# NDUFS1 – NADH-ubiquinone oxidoreductase 75 kDa subunit, mitochondrial, Sus scrofa [F1SHD7]

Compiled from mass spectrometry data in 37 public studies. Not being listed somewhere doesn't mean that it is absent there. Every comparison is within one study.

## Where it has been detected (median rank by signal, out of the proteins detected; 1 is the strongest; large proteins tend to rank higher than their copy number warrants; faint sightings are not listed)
- right atrium: #45 of 5200 (1 study)
- left atrium: #53 of 5200 (1 study)
- right ventricle: #66 of 5000 (1 study)
- left ventricle: #110 of 5000 (1 study)
- heart: #75 of 2400 (1 study)
- anterior pituitary cells: #120 of 6400 (1 study)
- heart: #59 of 1400 (1 study)
- caudate nucleus: #140 of 5100 (1 study)
- heart left ventricle: #95 of 2400 (2 studies, 54 to 140)
- cerebral cortex: #140 of 4600 (1 study)
- vocal fold: #120 of 1600 (1 study)
- artery: #140 of 2100 (1 study)
- kidney: #180 of 3300 (1 study)
- bladder urothelium: #75 of 490 (1 study)
- longissimus dorsi muscle: #240 of 5100 (1 study)
- proximal colon: #220 of 3500 (1 study)
- sperm: #150 of 1500 (2 studies, 75 to 220)
- skeletal muscle: #160 of 1900 (2 studies, 130 to 200)
- granulosa cells: #300 of 3700 (2 studies, 260 to 330)
- sperm: #200 of 1700 (1 study)
- cecum: #310 of 3500 (1 study)
- duodenum: #360 of 3500 (1 study)
- pancreas: #540 of 6500 (2 studies, 500 to 580)
- distal colon: #380 of 3200 (1 study)
- stomach fundus: #330 of 2400 (1 study)
- stomach pylorus: #390 of 3000 (1 study)
- peripheral blood mononuclear cells: #380 of 2800 (1 study)
- ileum: #480 of 3300 (1 study)
- IPEC-J2 cells (Sus scrofa with Salmonella enterica): #380 of 2100 (1 study)
- IPEC-J2 cells: #400 of 2000 (1 study)
- pancreatic ductal organoids: #820 of 8300 (1 study)
- pituitary gland: #720 of 6400 (1 study)
- liver: #560 of 3700 (2 studies, 500 to 610)
- jejunum: #580 of 3500 (1 study)
- endometrium: #720 of 5100 (1 study)
- oocytes: #480 of 1700 (1 study)
- breast: #570 of 2200 (1 study)
- lung: #860 of 4200 (2 studies, 610 to 1100)
- glomerulus: #500 of 1400 (1 study)
- airway leukocytes: #690 of 2400 (1 study)
- small intestine submucosa: #520 of 1300 (1 study)
- fermented sausage (Sus scrofa with Lactococcus lactis): #730 of 1900 (1 study)
- lung lower lobe: #980 of 3200 (1 study)
- lung upper lobe: #960 of 2900 (1 study)
- skeletal muscle: #520 of 780 (1 study)
- jejunum: #670 of 1300 (1 study)
- jejunum (Sus scrofa domesticus with Porcine epidemic diarrhea virus): #700 of 1300 (1 study)
- lung: #1600 of 4600 (1 study)

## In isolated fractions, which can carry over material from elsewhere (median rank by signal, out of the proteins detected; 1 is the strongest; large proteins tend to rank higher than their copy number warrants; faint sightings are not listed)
- artery, decellularized extracellular matrix: #140 of 2400 (1 study)

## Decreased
- Duchenne muscular dystrophy model (DMD exon 52 deletion) vs wild type [skeletal muscle (tibialis cranialis) of 3.5-month-old pigs]: 2.4-fold (n=3)